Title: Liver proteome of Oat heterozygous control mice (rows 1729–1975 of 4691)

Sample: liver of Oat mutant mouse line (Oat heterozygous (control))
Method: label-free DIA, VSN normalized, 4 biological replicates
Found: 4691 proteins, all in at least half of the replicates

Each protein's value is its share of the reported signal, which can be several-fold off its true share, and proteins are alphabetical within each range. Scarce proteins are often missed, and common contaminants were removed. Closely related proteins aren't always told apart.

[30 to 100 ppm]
gene	description
Abracl	Costars family protein ABRACL
Acad10	Acyl-CoA dehydrogenase family member 10
Acbd3	Golgi resident protein GCP60
Acin1	Apoptotic chromatin condensation inducer in the nucleus
Acp6	Lysophosphatidic acid phosphatase type 6
Actr5	Actin-related protein 5
Add1	Alpha-adducin
Adsl	Adenylosuccinate lyase
Adss2	Adenylosuccinate synthetase isozyme 2
Afdn	Afadin
Akr1c13	Aldo-keto reductase family 1 member C13
Ank3	Ankyrin-3
Anxa3	Annexin A3
Aqp1	Aquaporin-1
Arhgap1	Rho GTPase-activating protein 1
Arl6ip5	PRA1 family protein 3
Arsb	Arylsulfatase B
Asah1	Acid ceramidase
Asgr2	Asialoglycoprotein receptor 2
Atp11c	Phospholipid-transporting ATPase 11C
Atxn2	Ataxin-2
Bag6	Large proline-rich protein BAG6
C4b	Complement C4-B
Cast	Calpastatin
Ccar1	Cell division cycle and apoptosis regulator protein 1
Ccdc22	Coiled-coil domain-containing protein 22
Cdh2	Cadherin-2
Cdv3	Protein CDV3
Cers2	Ceramide synthase 2
Cgn	Cingulin
Chp1	Calcineurin B homologous protein 1
Clpb	Mitochondrial disaggregase
Cntn5	Contactin-5
Col1a1	Collagen alpha-1(I) chain
Colgalt1	Procollagen galactosyltransferase 1
Cox15	Heme A synthase COX15
Cox20	Cytochrome c oxidase assembly protein COX20, mitochondrial
Cpne1	Copine-1
Cpsf1	Cleavage and polyadenylation specificity factor subunit 1
Cpsf6	Cleavage and polyadenylation specificity factor subunit 6
Cstdc5	Cystatin domain-containing 5
Ctnna2	Catenin alpha-2
Cul5	Cullin-5
Cxadr	Coxsackievirus and adenovirus receptor homolog
Cyfip1	Cytoplasmic FMR1-interacting protein 1
Cyp2c29	Cytochrome P450 2C29
Cyp2c69	Cytochrome P450, family 2, subfamily c, polypeptide 69
Cyp39a1	24-hydroxycholesterol 7-alpha-hydroxylase
Cyp4f15	Cytochrome P450 CYP4F15
Dap3	Small ribosomal subunit protein mS29
Ddx46	Probable ATP-dependent RNA helicase DDX46
Dek	Protein DEK
Dnaja2	DnaJ homolog subfamily A member 2
Dnajc13	DnaJ heat shock protein family (Hsp40) member C13
Dpp7	Dipeptidyl peptidase 2
Eea1	Early endosome antigen 1
Eefsec	Selenocysteine-specific elongation factor
Egfr	Epidermal growth factor receptor
Ei24	Etoposide-induced protein 2.4
Eif3m	Eukaryotic translation initiation factor 3 subunit M
Eif4g3	Eukaryotic translation initiation factor 4 gamma 3
Eml4	Echinoderm microtubule-associated protein-like 4
Eppk1	Epiplakin
Eps8l2	Epidermal growth factor receptor kinase substrate 8-like protein 2
Ercc2	General transcription and DNA repair factor IIH helicase subunit XPD
Erlin1	Erlin-1
Esyt1	Extended synaptotagmin-1
Fabp2	Fatty acid-binding protein, intestinal
Farp1	FERM, ARHGEF and pleckstrin domain-containing protein 1
Fis1	Mitochondrial fission 1 protein
Flnc	Filamin-C
Gna11	Guanine nucleotide-binding protein subunit alpha-11
Gnpda1	Glucosamine-6-phosphate deaminase 1
Gpx7	Glutathione peroxidase 7
Gucy1b1	Guanylate cyclase soluble subunit beta-1
Hdhd2	Haloacid dehalogenase-like hydrolase domain-containing protein 2
Hint2	Adenosine 5'-monophosphoramidase HINT2
Hip1r	Huntingtin-interacting protein 1-related protein
Hmgn5	High mobility group nucleosome-binding domain-containing protein 5
Hmox1	Heme oxygenase 1
Hnrnpll	Heterogeneous nuclear ribonucleoprotein L-like
Hpgd	15-hydroxyprostaglandin dehydrogenase [NAD(+)]
Hs1bp3	HCLS1-binding protein 3
Hsd3b4	NADPH-dependent 3-keto-steroid reductase Hsd3b4
Hspa1b	Heat shock 70 kDa protein 1B
Htatip2	Protein HTATIP2
Idh3g	Isocitrate dehydrogenase [NAD] subunit gamma 1, mitochondrial
Ikbkb	Inhibitor of nuclear factor kappa-B kinase subunit beta
Ilk	Scaffold protein ILK
Ilvbl	2-hydroxyacyl-CoA lyase 2
Impdh2	Inosine-5'-monophosphate dehydrogenase 2
Ints6	Integrator complex subunit 6
Kank2	KN motif and ankyrin repeat domain-containing protein 2
L2hgdh	L-2-hydroxyglutarate dehydrogenase, mitochondrial
Lamb1	Laminin subunit beta-1
Ldlrap1	Low density lipoprotein receptor adapter protein 1
Lgmn	Legumain
Luc7l2	Putative RNA-binding protein Luc7-like 2
Magt1	Dolichyl-diphosphooligosaccharide--protein glycosyltransferase subunit MAGT1
Mavs	Mitochondrial antiviral-signaling protein
Mbl1	Mannose-binding protein A
Mcfd2	Multiple coagulation factor deficiency protein 2 homolog
Mecr	Enoyl-[acyl-carrier-protein] reductase, mitochondrial
Memo1	Protein MEMO1
Metap1	Methionine aminopeptidase 1
Mfn1	Mitofusin-1
Mgat1	Alpha-1,3-mannosyl-glycoprotein 2-beta-N-acetylglucosaminyltransferase
Mia2	Melanoma inhibitory activity protein 2
Mien1	Migration and invasion enhancer 1
Mrpl18	Large ribosomal subunit protein uL18m
Mrpl19	Large ribosomal subunit protein bL19m
Mrpl39	Large ribosomal subunit protein mL39
Mrpl58	Large ribosomal subunit protein mL62
Mrps21	Small ribosomal subunit protein bS21m
Mrps7	Small ribosomal subunit protein uS7m
Mtco1	Cytochrome c oxidase subunit 1
Mtm1	Myotubularin
Mtx2	Metaxin-2
Myadm	Myeloid-associated differentiation marker
Nat2	Arylamine N-acetyltransferase 2
Ndrg1	Protein NDRG1
Ndufb9	NADH dehydrogenase [ubiquinone] 1 beta subcomplex subunit 9
Ndufs5	NADH dehydrogenase [ubiquinone] iron-sulfur protein 5
Nfs1	Cysteine desulfurase
Nln	Neurolysin, mitochondrial
Nmi	N-myc-interactor
Nmral1	NmrA-like family domain-containing protein 1
Nmt2	Glycylpeptide N-tetradecanoyltransferase 2
Nsun2	RNA cytosine C(5)-methyltransferase NSUN2
Nudt12	NAD-capped RNA hydrolase NUDT12
Nudt2	Bis(5'-nucleosyl)-tetraphosphatase [asymmetrical]
Numb	Protein numb homolog
Nup205	Nucleoporin 205
Osgep	tRNA N6-adenosine threonylcarbamoyltransferase
Ostf1	Osteoclast-stimulating factor 1
Oxsm	3-oxoacyl-[acyl-carrier-protein] synthase, mitochondrial
Pabpn1	Polyadenylate-binding protein 2
Parp1	Poly [ADP-ribose] polymerase 1
Pdf	Peptide deformylase, mitochondrial
Pds5b	Sister chromatid cohesion protein PDS5 homolog B
Pex1	Peroxisomal ATPase PEX1
Pex19	Peroxisomal biogenesis factor 19
Pitpnb	Phosphatidylinositol transfer protein beta isoform
Plxnb2	Plexin-B2
Pnn	Pinin
Pnpo	Pyridoxine-5'-phosphate oxidase
Ppil1	Peptidyl-prolyl cis-trans isomerase-like 1
Ppm1g	Protein phosphatase 1G
Ppp1r12a	Protein phosphatase 1 regulatory subunit 12A
Prpf6	Pre-mRNA-processing factor 6
Prps1	Ribose-phosphate pyrophosphokinase 1
Prpsap1	Phosphoribosyl pyrophosphate synthase-associated protein 1
Psmd9	26S proteasome non-ATPase regulatory subunit 9
Psme3	Proteasome activator complex subunit 3
Pspc1	Paraspeckle component 1
Ptgr2	Prostaglandin reductase 2
Ptpa	Serine/threonine-protein phosphatase 2A activator
Pura	Transcriptional activator protein Pur-alpha
Pycr3	Pyrroline-5-carboxylate reductase 3
Pym1	Partner of Y14 and mago
Q9CYS6	Uncharacterized protein C2orf72 homolog
Rab1b	Ras-related protein Rab-1B
Rab43	Ras-related protein Rab-43
Rab8a	Ras-related protein Rab-8A
Rab9a	Ras-related protein Rab-9A
Rbp2	Retinol-binding protein 2
Rcn1	Reticulocalbin-1
Rigi	Antiviral innate immune response receptor RIG-I
Rpa1	Replication protein A 70 kDa DNA-binding subunit
Rprd1b	Regulation of nuclear pre-mRNA domain-containing protein 1B
Rps6ka2	Ribosomal protein S6 kinase alpha-2
Sec23b	Protein transport protein Sec23B
Sephs1	Selenide, water dikinase 1
Sepsecs	O-phosphoseryl-tRNA(Sec) selenium transferase
Sirt3	NAD-dependent protein deacetylase sirtuin-3
Slc10a1	Hepatic sodium/bile acid cotransporter
Slk	STE20-like serine/threonine-protein kinase
Slmap	Sarcolemmal membrane-associated protein
Sorbs1	Sorbin and SH3 domain-containing protein 1
Sptb	Spectrin beta chain, erythrocytic
Ssbp1	Single-stranded DNA-binding protein, mitochondrial
Stim1	Stromal interaction molecule 1
Stmn1	Stathmin
Stx7	Syntaxin-7
Sun2	SUN domain-containing protein 2
Svil	Supervillin
Taok3	Serine/threonine-protein kinase TAO3
Tapbp	Tapasin
Tbcd	Tubulin-specific chaperone D
Tbcel	Tubulin-specific chaperone cofactor E-like protein
Tcirg1	V-type proton ATPase subunit a
Tha1	L-threonine aldolase
Timm23	Mitochondrial import inner membrane translocase subunit Tim23
Tmed2	Transmembrane emp24 domain-containing protein 2
Tmem256	Transmembrane protein 256
Top1	DNA topoisomerase 1
Trabd	TraB domain-containing protein
Trappc3	Trafficking protein particle complex subunit 3
Trim14	Tripartite motif-containing protein 14
Uba2	SUMO-activating enzyme subunit 2
Ubac2	Ubiquitin-associated domain-containing protein 2
Ube3a	Ubiquitin-protein ligase E3A
Ube4a	Ubiquitin conjugation factor E4 A
Ufm1	Ubiquitin-fold modifier 1
Ufsp2	Ufm1-specific protease 2
Ugt3a1	UDP-glucuronosyltransferase 3A1
Unc93b1	Protein unc-93 homolog B1
Uqcrh	Cytochrome b-c1 complex subunit 6, mitochondrial
Usp10	Ubiquitin carboxyl-terminal hydrolase 10
Usp4	Ubiquitin carboxyl-terminal hydrolase 4
Vapb	Vesicle-associated membrane protein-associated protein B
Vps36	Vacuolar protein-sorting-associated protein 36
Vps4b	Vacuolar protein sorting-associated protein 4B
Ykt6	Synaptobrevin homolog YKT6

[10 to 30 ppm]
symbol	name
Ago2	Protein argonaute-2
Apoc3	Apolipoprotein C-III
Cab39	Calcium-binding protein 39
Coq3	Ubiquinone biosynthesis O-methyltransferase, mitochondrial
Dcaf11	DDB1- and CUL4-associated factor 11
Epb41	Protein 4.1
G6pdx	Glucose-6-phosphate 1-dehydrogenase X
Gatm	Glycine amidinotransferase, mitochondrial
Grb10	Growth factor receptor-bound protein 10
Gyg1	Glycogenin-1
Iba57	Iron-sulfur cluster assembly factor IBA57, mitochondrial
Igf2r	Cation-independent mannose-6-phosphate receptor
Itga5	Integrin alpha-5
Luc7l3	Luc7-like protein 3
Manf	Mesencephalic astrocyte-derived neurotrophic factor
Ndufa5	NADH dehydrogenase [ubiquinone] 1 alpha subcomplex subunit 5
Nt5c2	Cytosolic purine 5'-nucleotidase
Oat	Ornithine aminotransferase, mitochondrial
Rasal2	RAS protein activator-like 2
Rcc2	Protein RCC2
Rhoa	Transforming protein RhoA
Rps27	Small ribosomal subunit protein eS27
Safb	Scaffold attachment factor B1
Sf1	Splicing factor 1
Snrpd2	Small nuclear ribonucleoprotein Sm D2
Snrpg	Small nuclear ribonucleoprotein G
Srp54	Signal recognition particle subunit SRP54
Stbd1	Starch-binding domain-containing protein 1
Tbca	Tubulin-specific chaperone A
Tor1aip2	Torsin-1A-interacting protein 2
Ubqln1	Ubiquilin-1
Ufc1	Ubiquitin-fold modifier-conjugating enzyme 1
Vcam1	Vascular cell adhesion protein 1